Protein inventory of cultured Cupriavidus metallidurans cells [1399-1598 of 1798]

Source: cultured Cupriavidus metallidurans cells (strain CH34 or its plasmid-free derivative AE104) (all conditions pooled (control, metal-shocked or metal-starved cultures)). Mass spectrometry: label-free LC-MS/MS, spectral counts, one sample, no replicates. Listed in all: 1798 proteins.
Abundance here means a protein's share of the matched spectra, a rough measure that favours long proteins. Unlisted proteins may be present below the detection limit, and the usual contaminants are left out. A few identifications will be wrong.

1399. PRC-barrel domain-containing protein (Rmet_4945); 0.013%
1400. H-NS histon-like DNA-binding protein (Rmet_4935); 0.013%
1401. Thiol-disulfide isomerase/thioredoxin (Rmet_4923); 0.013%
1402. Large ribosomal subunit protein uL29 (rpmC); 0.013%
1403. glutathione transferase (gstF); 0.013%
1404. Universal stress protein (uspA5); 0.013%
1405. Predicted oligoketide cyclase/lipid transport protein (yfjG); 0.013%
1406. Uncharacterized protein (Rmet_1084); 0.013%
1407. Transcription elongation factor GreB (greB); 0.013%
1408. OsmC family protein (Rmet_0408); 0.013%
1409. Putative regulatory protein FmdB zinc ribbon domain-containing protein (Rmet_0376); 0.013%
1410. Thioesterase family protein (Rmet_0145); 0.013%
1411. YbaK/aminoacyl-tRNA synthetase-associated domain-containing protein (Rmet_0119); 0.013%
1412. Uncharacterized protein (Rmet_5484); 0.013%
1413. Uncharacterized protein (Rmet_4400); 0.013%
1414. DUF192 domain-containing protein (Rmet_2898); 0.013%
1415. Large ribosomal subunit protein bL33 (rpmG); 0.013%
1416. Superfamily S-adenosyl-L-methionine-dependent methyltransferase (Rmet_2828); 0.013%
1417. Cellulose biosynthesis protein BcsE (bcsE); 0.013%
1418. CDP-diacylglycerol pyrophosphatase (Rmet_5614); 0.013%
1419. Arsenate reductase (Thioredoxin family) (arsC2); 0.013%
1420. Short-chain dehydrogenase/reductase SDR (hadH); 0.013%
1421. Ser/Thr protein phosphatase family protein (Rmet_0598); 0.013%
1422. Thioesterase/thiol ester dehydrase-isomerase (Rmet_5037); 0.013%
1423. Transcriptional regulator, MarR family (Rmet_5003); 0.013%
1424. HTH-type transcriptional regulator (Rmet_3853); 0.013%
1425. Small ribosomal subunit protein uS12 (rpsL); 0.013%
1426. Imidazole glycerol phosphate synthase subunit HisF (hisF); 0.013%
1427. RNA pyrophosphohydrolase (rppH); 0.013%
1428. Lipoprotein (Rmet_3083); 0.013%
1429. DUF2486 family protein (Rmet_2805); 0.013%
1430. DUF5594 domain-containing protein (Rmet_2703); 0.013%
1431. Aminotransferase (Rmet_2696); 0.013%
1432. Transcriptional regulator, AsnC/Lrp-family (Rmet_2647); 0.013%
1433. DUF4124 domain-containing protein (Rmet_2061); 0.013%
1434. Macro domain-containing protein (Rmet_1844); 0.013%
1435. Type IV fimbrial biogenesis protein PilZ (pilZ); 0.013%
1436. DUF1993 domain-containing protein (Rmet_1570); 0.013%
1437. Isoprenyl transferase (uppS); 0.013%
1438. ABC transporter-related protein (Rmet_1209); 0.013%
1439. Uncharacterized protein (Rmet_1208); 0.013%
1440. Translation factor (SUA5) (Rmet_1065); 0.013%
1441. Iron-binding protein IscA (iscA); 0.013%
1442. Transcriptional regulator, TetR/AcrR-family (Rmet_0901); 0.013%
1443. Flagellar motor switch protein FliG (fliG); 0.013%
1444. DNA-binding transcriptional regulator of phosphonate uptake and biodegradation (phnF); 0.013%
1445. DNA-binding response regulator in two-component regulatory system with CopS (copR2); 0.013%
1446. Transcriptional regulator (Rmet_3889); 0.013%
1447. Multidrug/solvent efflux outer membrane protein, RND family (Rmet_3590); 0.013%
1448. Transcriptional regulator, AsnC/Lrp family (Rmet_3532); 0.013%
1449. Bifunctional protein PutA (putA); 0.013%
1450. Probable sulfide dehydrogenase flavocytochrome c oxidoreductase protein (soxF); 0.013%
1451. GCN5-related N-acetyltransferase (Rmet_3378); 0.013%
1452. Transposase or inactive derivative (Rmet_3264); 0.013%
1453. GTP cyclohydrolase 1 type 2 homolog (Rmet_3232); 0.013%
1454. Phenylacetate-coenzyme A ligase (paaK); 0.013%
1455. Prolyl 4-hydroxylase (Rmet_3098); 0.013%
1456. PKHD-type hydroxylase Rmet_3078 (Rmet_3078); 0.013%
1457. Probable chorismate pyruvate-lyase (ubiC); 0.013%
1458. Ribosomal RNA small subunit methyltransferase E (Rmet_2983); 0.013%
1459. Queuine tRNA-ribosyltransferase (tgt); 0.013%
1460. PilT, Type IV pilus twitching motility protein (pilT); 0.013%
1461. DNA mismatch repair protein MutL (mutL); 0.013%
1462. UPF0301 protein Rmet_2743 (Rmet_2743); 0.013%
1463. Aldose 1-epimerase (galM); 0.013%
1464. Acetyl-CoA acetyltransferase (Rmet_3805); 0.013%
1465. Protein-glutamate methylesterase/protein-glutamine glutaminase 2 (cheB2); 0.013%
1466. tRNA (guanine(46)-N(7))-methyltransferase (Rmet_2495); 0.013%
1467. Amino acid processing enzyme (Aldolase or racemase) (Rmet_4194); 0.013%
1468. Fido domain-containing protein (Rmet_4648); 0.013%
1469. Glucans biosynthesis protein G (mdoG); 0.013%
1470. YcaO domain-containing protein (Rmet_4822); 0.013%
1471. Short-chain dehydrogenase/reductase (SDR) (Rmet_4948); 0.013%
1472. NADPH-dependent FMN reductase (msuE1); 0.013%
1473. Malate/L-sulfolactate dehydrogenase (Rmet_5095); 0.013%
1474. Transcriptional regulator, LysR family (Rmet_5135); 0.013%
1475. Beta-ketoadipyl CoA thiolase (paaE); 0.013%
1476. Fumarylacetoacetate (FAA) hydrolase (Rmet_5199); 0.013%
1477. Acetyl-CoA acetyltransferase (Rmet_5432); 0.013%
1478. Transcriptional regulator, TetR family (Rmet_5643); 0.013%
1479. Transcriptional regulator, AsnC family (Rmet_5648); 0.013%
1480. Peptidase, M20D subfamily (Rmet_0021); 0.013%
1481. Zinc-type alcohol dehydrogenase-like protein (Rmet_4370); 0.013%
1482. Uncharacterized protein (Rmet_4345); 0.013%
1483. Aminotransferase, PLP-dependent (Rmet_4201); 0.013%
1484. Short-chain dehydrogenase/reductase SDR (Rmet_4197); 0.013%
1485. DUF72 domain-containing protein (Rmet_2644); 0.013%
1486. UDP-3-O-acyl-N-acetylglucosamine deacetylase (lpxC); 0.013%
1487. Leucine/isoleucine/valine transporter subunit, ATP-binding component of ABC superfamily (livF1); 0.013%
1488. LUD domain-containing protein (Rmet_2448); 0.013%
1489. Glutamate racemase (murI); 0.013%
1490. Recombination protein RecR (recR); 0.013%
1491. DNA-binding transcriptional activator of cysteine biosynthesis (cysB); 0.013%
1492. Protein-L-isoaspartate O-methyltransferase (Rmet_2117); 0.013%
1493. Dual-specificity RNA methyltransferase RlmN (rlmN); 0.013%
1494. Peptide methionine sulfoxide reductase MsrB (msrB); 0.013%
1495. Protein nucleotidyltransferase YdiU (ydiU); 0.013%
1496. DUF3300 domain-containing protein (Rmet_1695); 0.013%
1497. Cell division protein ZipA (Rmet_1427); 0.013%
1498. Probable ATP-binding protein YheS (yheS); 0.013%
1499. Transcriptional regulator, LysR-family (lysR); 0.013%
1500. Histone deacetylase superfamily (Rmet_1201); 0.013%
1501. Phosphate acyltransferase (plsX); 0.013%
1502. Metal-dependent phosphoesterase (PHP family) (Rmet_1064); 0.013%
1503. Urease subunit alpha (ureC); 0.013%
1504. Transcription regulator protein (Rmet_0896); 0.013%
1505. Uncharacterized protein (Rmet_0862); 0.013%
1506. Type IV pilus transmembrane protein PilJ (pilJ); 0.013%
1507. Excisionase/Xis, DNA-binding protein (Rmet_0587); 0.013%
1508. Acetate kinase (ackA2); 0.013%
1509. D-Alanyl-D-alanine carboxypeptidase, S13 family (dacB); 0.013%
1510. dATP pyrophosphohydrolase protein (ntpA); 0.013%
1511. Predicted esterase of the alpha-beta hydrolase superfamily (Rmet_0151); 0.013%
1512. Isocitrate dehydrogenase kinase/phosphatase (aceK); 0.013%
1513. ArmR, DNA-binding response regulator (QseB) (armR); 0.013%
1514. Bacteriocin-protection protein (Rmet_5010); 0.01%
1515. DUF3047 domain-containing protein (Rmet_5933); 0.01%
1516. Flagellar hook-associated protein 2 (fliD3); 0.01%
1517. Acyl-CoA dehydrogenase-like protein (Rmet_3803); 0.01%
1518. BPL/LPL catalytic domain-containing protein (Rmet_5934); 0.01%
1519. Uncharacterized protein (Rmet_5909); 0.01%
1520. 6-phosphogluconolactonase (pgl); 0.01%
1521. Non-heme chloroperoxidase (Chloride peroxidase) (CPO-F) (Chloroperoxidase F) (cpo); 0.01%
1522. Antibiotic biosynthesis monooxygenase (Rmet_5441); 0.01%
1523. Transcriptional regulator, LysR family (Rmet_5424); 0.01%
1524. Uncharacterized protein (Rmet_5409); 0.01%
1525. Transcriptional regulator two components regulatory system (Rmet_5331); 0.01%
1526. Dihydroxy-acid dehydratase (Rmet_5271); 0.01%
1527. Transcriptional regulator (XRE family) (Rmet_5270); 0.01%
1528. Microcystinase C (Rmet_5087); 0.01%
1529. Uncharacterized protein (Rmet_5071); 0.01%
1530. Uncharacterized protein (Rmet_5752); 0.01%
1531. Glutaredoxin (ydhD); 0.01%
1532. Isomerase/hydrolase putative Fumarylacetoacetate (FAA) hydrolase (Rmet_4907); 0.01%
1533. Dioxygenase/Glyoxalase, bleomycin resistance protein (Rmet_4906); 0.01%
1534. Cobalt-zinc-cadmium resistance protein CzcC (czcC); 0.01%
1535. Cupin type-2 domain-containing protein (Rmet_5777); 0.01%
1536. Membrane fusion protein (MFP-RND) heavy metal cation tricomponent efflux HmxB (CzcB-like) (zneB); 0.01%
1537. Translation initiation factor IF-1 2 (infA2); 0.01%
1538. Cold shock-like protein CspA (cspE); 0.01%
1539. Response regulator VsrC transcription regulator protein NarL-family (vsrC); 0.01%
1540. RidA family protein (Rmet_1158); 0.01%
1541. Zinc finger CHCC-type domain-containing protein (Rmet_0492); 0.01%
1542. Putative Fis-like DNA-binding protein (Rmet_0428); 0.01%
1543. Transcriptional regulator, AsnC-family (ybaO); 0.01%
1544. D-aminoacyl-tRNA deacylase (dtd); 0.01%
1545. Regulatory protein, TetR family (Rmet_0540); 0.01%
1546. Rubredoxin (rubA); 0.01%
1547. tRNA (guanine-N(1)-)-methyltransferase (trmD); 0.01%
1548. Aldolase class 2 protein (Rmet_0807); 0.01%
1549. PKHD-type hydroxylase Rmet_0838 (Rmet_0838); 0.01%
1550. 4Fe-4S ferredoxin, iron-sulfur binding protein (Rmet_1207); 0.01%
1551. RNA-binding protein (Rmet_1700); 0.01%
1552. Thioesterase domain-containing protein (Rmet_1850); 0.01%
1553. Outer membrane protein assembly factor BamB (yfgL); 0.01%
1554. Histidine utilization repressor (hutC); 0.01%
1555. Competence/damage-induced protein, CinA-like protein (Rmet_3049); 0.01%
1556. DUF72 domain-containing protein (Rmet_0014); 0.01%
1557. Sec-independent protein translocase protein TatA (tatA); 0.01%
1558. Subunit of the phenylacetyl-CoA oxygenase/reductase (paaJ); 0.01%
1559. Ca2+ sensor (EF-Hand superfamily) (Rmet_3380); 0.01%
1560. (S)-ureidoglycine aminohydrolase cupin domain-containing protein (Rmet_4007); 0.01%
1561. Restriction endonuclease (Rmet_0004); 0.01%
1562. Alkylphosphonate utilization operon protein PhnA (phnA); 0.01%
1563. Allophanate hydrolase subunit 2 (Rmet_0063); 0.01%
1564. Flagellar hook protein FlgE (flgE); 0.01%
1565. Homoserine O-acetyltransferase (MetX-like) (Rmet_4720); 0.01%
1566. Transcriptional regulator, IclR family (Rmet_4732); 0.01%
1567. AMP-dependent synthetase and ligase (Putative o-succinylbenzoate--CoA synthetase) (Rmet_4746); 0.01%
1568. Ornithine cyclodeaminase (Rmet_4824); 0.01%
1569. Peptidase M20 (Rmet_3696); 0.01%
1570. Transcriptional regulator, MerR-family (Rmet_3602); 0.01%
1571. Iron ABC transporter periplasmic solute-binding protein (Rmet_3586); 0.01%
1572. EF-hand domain-containing protein (Rmet_3579); 0.01%
1573. Metal-binding hydrolase (ycbL); 0.01%
1574. 3-methyl-adenine DNA glycosylase I, constitutive (tag); 0.01%
1575. Extradiol ring-cleavage dioxygenase, class III enzyme, subunit B (Catalytic subunit) (Rmet_3401); 0.01%
1576. Large-conductance mechanosensitive channel (mscL); 0.01%
1577. Cytochrome c1 (Transmembrane protein) (petC); 0.01%
1578. AMP-dependant long-chain-fatty-acid-CoA ligase (Rmet_3215); 0.01%
1579. ABC-type transporter, ATPase component (Rmet_3186); 0.01%
1580. DUF3626 domain-containing protein (Rmet_4616); 0.01%
1581. Short-chain dehydrogenase/reductase SDR (Rmet_4614); 0.01%
1582. Glycolate oxidase FAD binding subunit (glcE); 0.01%
1583. DUF3108 domain-containing protein (Rmet_4586); 0.01%
1584. Metal-dependent phosphohydrolase, HD subdomain protein (Rmet_3828); 0.01%
1585. 3-demethylubiquinone-9 3-methyltransferase (Rmet_3848); 0.01%
1586. Selenide, water dikinase (selD); 0.01%
1587. DUF2950 domain-containing protein (Rmet_3947); 0.01%
1588. Chemotaxis MCP methyltransferase, CheR-type (Rmet_3971); 0.01%
1589. Lipid A deacylase (Rmet_0203); 0.01%
1590. Branched-chain amino acid ABC transporter substrate-binding protein (Rmet_3975); 0.01%
1591. Protocatechuate (Dihydroxy benzoate) 3,4-dioxygenase, alpha subunit (pcaG); 0.01%
1592. Proline iminopeptidase (Rmet_4027); 0.01%
1593. FAS1-like dehydratase domain-containing protein (Rmet_4072); 0.01%
1594. Transcriptional regulator, TetR familiy (Rmet_4102); 0.01%
1595. Alpha/beta hydrolase fold protein (Rmet_4220); 0.01%
1596. Transcriptional regulator, HTH GntR (Rmet_4357); 0.01%
1597. Transcriptional regulator, TetR/AcrR family (Rmet_4372); 0.01%
1598. Transcriptional regulator, IclR family (Rmet_4394); 0.01%